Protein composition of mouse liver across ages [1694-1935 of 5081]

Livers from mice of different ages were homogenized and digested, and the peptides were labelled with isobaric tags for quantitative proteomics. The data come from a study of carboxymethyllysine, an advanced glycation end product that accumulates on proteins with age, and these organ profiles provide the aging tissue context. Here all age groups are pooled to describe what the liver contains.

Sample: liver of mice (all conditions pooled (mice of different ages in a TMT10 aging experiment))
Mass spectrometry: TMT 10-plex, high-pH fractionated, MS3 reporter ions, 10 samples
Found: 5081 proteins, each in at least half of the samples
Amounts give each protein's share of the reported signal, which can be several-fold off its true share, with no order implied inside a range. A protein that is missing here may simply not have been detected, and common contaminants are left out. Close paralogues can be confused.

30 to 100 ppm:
Abcf2
Acmsd
Acnat1
Acp1
Acss3
Amt
Anxa1
Apex1
Apoo
Arfgef2
Arl1
Arpc1a
Arpc5l
Aspg
Asrgl1
Atp5f1e
Atp5mc2
Atp5mk
Atp6v1h
Azgp1
Bgn
C8g
Ca5a
Cab39
Cacybp
Capza1
Cbx1/Cbx3
Ccar1
Ccdc22
Cd36
Cdo1
Cds2
Cdv3
Cfi
Chordc1
Cisd3
Clptm1
Cnn3
Col18a1
Colgalt1
Copg2
Cops7a
Coro7
Cpped1
Cpq
Crkl
Csnk2a1
Cstb
Ctsc
Cul3
Cyp4a14
Dad1
Dag1
Dazap1
Ddx19a
Dhcr7
Dhrs7b
Dnajb4
Dpp9
Drg2/Drg1
Dtx3l
Dusp3
Dync1li1
Dynll2
Ehd4/Ehd3/Ehd1
Eif3k
Eif3m
Emc7
Ethe1
Fadd
Fermt3
Fetub
Fkbp11
Fkbp15
Fth1
Fxr1
G6pc1
Gaa
Gch1
Gcsh
Gimap4
Glb1
Glg1
Glyr1
Gna13
Gnai3/Gnai2
Gripap1
H2-D1
Hacd3
Hdhd5
Hebp1
Helz2
Hm13
Hmox2
Hnrnpa1
Hnrnpul1
Hook3
Hsd17b7
Idh3g
Ighg1
Ipo7
Irgm1
Itpr2
Klc4
Klkb1
Lamtor3
Ldah
Lhpp
Lrrfip1
Luc7l/Luc7l2
M6pr
Macrod1
Magt1
Map2k1
Mapk3
Mavs
Mesd
Metap2
Mfn2
Mif
Mocs2
Mpc1
Mpc2
Mpi
Mrpl39
Mrpl47
Mrps10
Mrps15
Mrps26
Mrps31
Mtx2
Mug2
Myl12b
Myo1d
Naa16/Naa15
Nae1
Nckap1
Ndufb9
Ndufs5
Nedd8
Nfu1
Nhlrc2
Nktr
Nmi
Nop58
Nt5c
Nucks1
Nudcd1
Nudt16
Os9
Osbpl1a
Pam16
Pcmt1
Pcyt1a
Pdk2
Pfdn6
Pgp
Phkb
Phpt1
Pik3ap1
Pir
Plbd1
Plxnb2
Pon2
Ppm1g
Ppp2r5a
Ppp6c
Prkab1
Prpf31
Prps1
Ptges2
Ptpa
Pxmp2
Pycr3
Q9D9C7 (Uncharacterized protein C3orf62 homolog)
Rab35
Rab5a
Rac1
Rala
Raly
Rbm39
Rpl29
Rps27l/Rps27
Rras
Rwdd1
Sap18
Sec23b
Selenos
Serpinf2
Serping1
Serpinh1
Sf1
Sigmar1
Slc25a21
Slc25a23
Slc25a42
Slc67a1
Slco2b1
Slmap
Smarcc2
Snap23
Snap47
Snrpb2
Snx1
Snx12/Snx3
Snx3
Snx9
Spcs1
Sri
Srp14
Srr
Srrm2
Stau1
Sts
Sugt1
Sumo3/Sumo2
Tbcb
Tbcel
Tbl2
Tcerg1
Thbs1
Thrsp
Tm9sf3
Tmco1
Tmem135
Tmem33
Tmx1
Tor1aip1
Tor1aip2
Trnt1
Tubb5
Uba3
Ubap2l
Ube2k
Usp10
Usp15
Usp47
Vac14
Vps4b/Vps4a
Xpo7
Ykt6
Zc3h15